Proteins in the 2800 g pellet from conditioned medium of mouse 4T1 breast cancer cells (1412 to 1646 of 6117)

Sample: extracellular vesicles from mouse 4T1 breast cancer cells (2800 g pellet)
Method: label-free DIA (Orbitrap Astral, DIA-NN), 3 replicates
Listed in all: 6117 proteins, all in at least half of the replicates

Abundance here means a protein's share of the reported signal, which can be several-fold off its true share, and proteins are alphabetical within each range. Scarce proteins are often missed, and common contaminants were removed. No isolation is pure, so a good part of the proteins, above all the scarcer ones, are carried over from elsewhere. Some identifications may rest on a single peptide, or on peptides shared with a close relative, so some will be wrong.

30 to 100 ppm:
gene,protein
Abcc4,ATP-binding cassette sub-family C member 4
Abce1,ATP-binding cassette sub-family E member 1
Abhd11,sn-1-specific diacylglycerol lipase ABHD11
Abhd12,Lysophosphatidylserine lipase ABHD12
Acad8,"Isobutyryl-CoA dehydrogenase, mitochondrial"
Acat2,"Acetyl-CoA acetyltransferase, cytosolic"
Acot8,Acyl-coenzyme A thioesterase 8
Acox1,Peroxisomal acyl-coenzyme A oxidase 1
Adam17,Disintegrin and metalloproteinase domain-containing protein 17
Add3,Gamma-adducin
Ahsa1,Activator of 90 kDa heat shock protein ATPase homolog 1
Ak3,"GTP:AMP phosphotransferase AK3, mitochondrial"
Akr7a2,Aflatoxin B1 aldehyde reductase member 2
Aldh1b1,"Aldehyde dehydrogenase X, mitochondrial"
Anxa9,Annexin A9
Ap1b1,AP-1 complex subunit beta-1
Ap1m2,AP-1 complex subunit mu-2
Ap3d1,AP-3 complex subunit delta-1
Arsb,Arylsulfatase B
Atp11c,Phospholipid-transporting ATPase 11C
Atp13a3,Polyamine-transporting ATPase 13A3
Atp6v0a2,V-type proton ATPase 116 kDa subunit a 2
Atp6v1f,V-type proton ATPase subunit F
Atp6v1g1,V-type proton ATPase subunit G 1
Atp6v1h,V-type proton ATPase subunit H
B4galnt1,"Beta-1,4 N-acetylgalactosaminyltransferase 1"
Bag6,Large proline-rich protein BAG6
Bax,Apoptosis regulator BAX
Bnip3l,BCL2/adenovirus E1B 19 kDa protein-interacting protein 3-like
Bub3,Mitotic checkpoint protein BUB3
Camk2d,Calcium/calmodulin-dependent protein kinase type II subunit delta
Cd9,CD9 antigen
Cdcp1,CUB domain-containing protein 1
Chmp2a,Charged multivesicular body protein 2a
Chmp6,Charged multivesicular body protein 6
Cit,Citron Rho-interacting kinase
Clic4,Chloride intracellular channel protein 4
Clstn1,Calsyntenin-1
Cnp,"2',3'-cyclic-nucleotide 3'-phosphodiesterase"
Col4a2,Collagen alpha-2(IV) chain
Cops2,COP9 signalosome complex subunit 2
Cops7a,COP9 signalosome complex subunit 7a
Cops8,COP9 signalosome complex subunit 8
Coro1c,Coronin-1C
Cox20,"Cytochrome c oxidase assembly protein COX20, mitochondrial"
Cpne8,Copine-8
Ctdnep1,CTD nuclear envelope phosphatase 1
Ctps1,CTP synthase 1
Cttn,Src substrate cortactin
Cul3,Cullin-3
Cul4b,Cullin-4B
Cxcl1,Growth-regulated alpha protein
Cyb5r1,NADH-cytochrome b5 reductase 1
Cybc1,Cytochrome b-245 chaperone 1
Cycs,"Cytochrome c, somatic"
Dcakd,Dephospho-CoA kinase domain-containing protein
Dctn1,Dynactin subunit 1
Dctn3,Dynactin subunit 3
Ddx5,Probable ATP-dependent RNA helicase DDX5
Decr1,"2,4-dienoyl-CoA reductase [(3E)-enoyl-CoA-producing], mitochondrial"
Dek,Protein DEK
Dhx15,ATP-dependent RNA helicase DHX15
Dlg1,Disks large homolog 1
Dnaja1,DnaJ homolog subfamily A member 1
Dnajc10,DnaJ homolog subfamily C member 10
Dnase1l1,Deoxyribonuclease-1-like 1
Drg1,Developmentally-regulated GTP-binding protein 1
Dut,Deoxyuridine 5'-triphosphate nucleotidohydrolase
Dync1i2,Cytoplasmic dynein 1 intermediate chain 2
Dysf,Dysferlin
Echdc2,"Enoyl-CoA hydratase domain-containing protein 2, mitochondrial"
Echdc3,"Enoyl-CoA hydratase domain-containing protein 3, mitochondrial"
Ecm1,Extracellular matrix protein 1
Eea1,Early endosome antigen 1
Eif2a,Eukaryotic translation initiation factor 2A
Eif5,Eukaryotic translation initiation factor 5
Elob,Elongin-B
Ephb2,Ephrin type-B receptor 2
Erap1,Endoplasmic reticulum aminopeptidase 1
Erh,Enhancer of rudimentary homolog
Fam210a,Protein FAM210A
Fau,Ubiquitin-like FUBI-ribosomal protein eS30 fusion protein
Flii,Protein flightless-1 homolog
Frk,Tyrosine-protein kinase FRK
Gabarapl2,Gamma-aminobutyric acid receptor-associated protein-like 2
Galns,N-acetylgalactosamine-6-sulfatase
Gapvd1,GTPase-activating protein and VPS9 domain-containing protein 1
Gca,Grancalcin
Gfm1,"Elongation factor G, mitochondrial"
Gls,"Glutaminase kidney isoform, mitochondrial"
Gpaa1,GPI-anchor transamidase component GPAA1
H1-0,Histone H1.0
Hmgb1,High mobility group protein B1
Hmgb2,High mobility group protein B2
Hnrnpc,Heterogeneous nuclear ribonucleoproteins C1/C2
Hsdl1,Inactive hydroxysteroid dehydrogenase-like protein 1
Hspa13,Heat shock 70 kDa protein 13
Huwe1,E3 ubiquitin-protein ligase HUWE1
Idh3g,"Isocitrate dehydrogenase [NAD] subunit gamma 1, mitochondrial"
Ifi35,Interferon-induced 35 kDa protein homolog
Igfbp7,Insulin-like growth factor-binding protein 7
Igsf3,Immunoglobulin superfamily member 3
Ikbip,Inhibitor of nuclear factor kappa-B kinase-interacting protein
Ilf3,Interleukin enhancer-binding factor 3
Ist1,IST1 homolog
Itgb3,Integrin beta-3
Kct2,Keratinocyte-associated transmembrane protein 2
Kdm1a,Lysine-specific histone demethylase 1A
Kdsr,3-ketodihydrosphingosine reductase
Kgd4,Alpha-ketoglutarate dehydrogenase component 4
Khdrbs1,"KH domain-containing, RNA-binding, signal transduction-associated protein 1"
Kiaa2013,Uncharacterized protein KIAA2013
L2hgdh,"L-2-hydroxyglutarate dehydrogenase, mitochondrial"
Large2,Xylosyl- and glucuronyltransferase LARGE2
Larp1,La-related protein 1
Lclat1,Lysocardiolipin acyltransferase 1
Lmf2,Lipase maturation factor 2
Lrig1,Leucine-rich repeats and immunoglobulin-like domains protein 1
Lrrc8d,Volume-regulated anion channel subunit LRRC8D
Lsr,Lipolysis-stimulated lipoprotein receptor
Lta4h,Leukotriene A-4 hydrolase
Ltbp1,Latent-transforming growth factor beta-binding protein 1
Ltbp4,Latent-transforming growth factor beta-binding protein 4
Mapre1,Microtubule-associated protein RP/EB family member 1
Marcks,Myristoylated alanine-rich C-kinase substrate
Mblac2,Acyl-coenzyme A thioesterase MBLAC2
Me2,"NAD-dependent malic enzyme, mitochondrial"
Meltf,Melanotransferrin
Mfsd1,Lysosomal dipeptide transporter MFSD1
Mob1b,MOB kinase activator 1B
Mob4,MOB-like protein phocein
Mpc2,Mitochondrial pyruvate carrier 2
Mpzl1,Myelin protein zero-like protein 1
Mpzl2,Myelin protein zero-like protein 2
Mrps23,Small ribosomal subunit protein mS23
Mtnd4,NADH-ubiquinone oxidoreductase chain 4
Mtpn,Myotrophin
Myo5a,Unconventional myosin-Va
Naa25,"N-alpha-acetyltransferase 25, NatB auxiliary subunit"
Nans,N-acetylneuraminate-9-phosphate synthase
Ncs1,Neuronal calcium sensor 1
Ndufa6,NADH dehydrogenase [ubiquinone] 1 alpha subcomplex subunit 6
Ndufa8,NADH dehydrogenase [ubiquinone] 1 alpha subcomplex subunit 8
Ndufa9,"NADH dehydrogenase [ubiquinone] 1 alpha subcomplex subunit 9, mitochondrial"
Nfix,Nuclear factor 1 X-type
Nipsnap2,Protein NipSnap homolog 2
Nme3,Nucleoside diphosphate kinase 3
Npepl1,Probable aminopeptidase NPEPL1
Nrp1,Neuropilin-1
Oaf,Out at first protein homolog
Odr4,Protein odr-4 homolog
Opa1,"Dynamin-like GTPase OPA1, mitochondrial"
Opa3,Optic atrophy 3 protein homolog
Ostf1,Osteoclast-stimulating factor 1
Pank4,4'-phosphopantetheine phosphatase
Pde2a,"cGMP-dependent 3',5'-cyclic phosphodiesterase"
Pdk1,"[Pyruvate dehydrogenase (acetyl-transferring)] kinase isozyme 1, mitochondrial"
Pign,GPI ethanolamine phosphate transferase 1
Pitpna,Phosphatidylinositol transfer protein alpha isoform
Pla2g4a,Cytosolic phospholipase A2
Pld3,5'-3' exonuclease PLD3
Pnp,Purine nucleoside phosphorylase
Pnpt1,"Polyribonucleotide nucleotidyltransferase 1, mitochondrial"
Ppp3r1,Calcineurin subunit B type 1
Prkcd,Protein kinase C delta type
Prpsap2,Phosphoribosyl pyrophosphate synthase-associated protein 2
Prrc1,Protein PRRC1
Psmb4,Proteasome subunit beta type-4
Psmb8,Proteasome subunit beta type-8
Psmc5,26S proteasome regulatory subunit 8
Psph,Phosphoserine phosphatase
Ptges3,Prostaglandin E synthase 3
Ptprj,Receptor-type tyrosine-protein phosphatase eta
Pttg1ip,Pituitary tumor-transforming gene 1 protein-interacting protein
Pxdn,Peroxidasin homolog
Rab32,Ras-related protein Rab-32
Rabif,Guanine nucleotide exchange factor MSS4
Rad23b,UV excision repair protein RAD23 homolog B
Rala,Ras-related protein Ral-A
Rapgef2,Rap guanine nucleotide exchange factor 2
Rock2,Rho-associated protein kinase 2
Rpia,Ribose-5-phosphate isomerase
Rplp1,Large ribosomal subunit protein P1
Rps24,Small ribosomal subunit protein eS24
Sec11c,Signal peptidase complex catalytic subunit SEC11C
Sec22b,Vesicle-trafficking protein SEC22b
Sel1l,Protein sel-1 homolog 1
Sephs1,"Selenide, water dikinase 1"
Sidt2,SID1 transmembrane family member 2
Slc25a17,Peroxisomal membrane protein PMP34
Slc29a2,Equilibrative nucleoside transporter 2
Slc29a3,Equilibrative nucleoside transporter 3
Slc30a9,"Proton-coupled zinc antiporter SLC30A9, mitochondrial"
Slc35f6,Solute carrier family 35 member F6
Slc38a1,Sodium-coupled neutral amino acid symporter 1
Slc39a10,Zinc transporter ZIP10
Slc9a6,Sodium/hydrogen exchanger 6
Smc1a,Structural maintenance of chromosomes protein 1A
Snrnp200,U5 small nuclear ribonucleoprotein 200 kDa helicase
Snu13,NHP2-like protein 1
Snx5,Sorting nexin-5
Srp14,Signal recognition particle 14 kDa protein
Srpra,Signal recognition particle receptor subunit alpha
Stard3nl,STARD3 N-terminal-like protein
Stxbp5,Syntaxin-binding protein 5
Surf1,Surfeit locus protein 1
Syvn1,E3 ubiquitin-protein ligase synoviolin
Taldo1,Transaldolase
Tbk1,Serine/threonine-protein kinase TBK1
Tial1,Nucleolysin TIAR
Timm44,Mitochondrial import inner membrane translocase subunit TIM44
Tmem106b,Transmembrane protein 106B
Tmem132a,Transmembrane protein 132A
Tmem14c,Transmembrane protein 14C
Tmem192,Transmembrane protein 192
Tmem63b,Mechanosensitive cation channel TMEM63B
Tmpo,"Lamina-associated polypeptide 2, isoforms alpha/zeta"
Tnfrsf22,Tumor necrosis factor receptor superfamily member 22
Tor1aip2,Torsin-1A-interacting protein 2
Trmu,Mitochondrial tRNA-specific 2-thiouridylase 1
Tspo,Translocator protein
Ttc1,Tetratricopeptide repeat protein 1
Ttll12,Tubulin--tyrosine ligase-like protein 12
Tubgcp2,Gamma-tubulin complex component 2
Txndc12,Thioredoxin domain-containing protein 12
U2af1,Splicing factor U2AF 35 kDa subunit
Uaca,Uveal autoantigen with coiled-coil domains and ankyrin repeats
Ube2n,Ubiquitin-conjugating enzyme E2 N
Ugdh,UDP-glucose 6-dehydrogenase
Usp14,Ubiquitin carboxyl-terminal hydrolase 14
Vangl1,Vang-like protein 1
Vcam1,Vascular cell adhesion protein 1
Wars1,"Tryptophan--tRNA ligase, cytoplasmic"
Wasf2,Actin-binding protein WASF2
Yipf2,Protein YIPF2